# DJA6, Chaperone protein dnaJ A6 in Oryza sativa [Q0JB88]

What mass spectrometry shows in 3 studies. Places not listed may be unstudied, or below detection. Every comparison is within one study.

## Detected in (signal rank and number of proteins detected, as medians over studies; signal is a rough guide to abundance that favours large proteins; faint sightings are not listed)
• leaf (Oryza sativa with Magnaporthe oryzae) — no. 630 of 1600 (1 study)
• seed — no. 1700 of 6000 (1 study)
• leaf — no. 2800 of 7000 (2 studies, 2200 to 3300)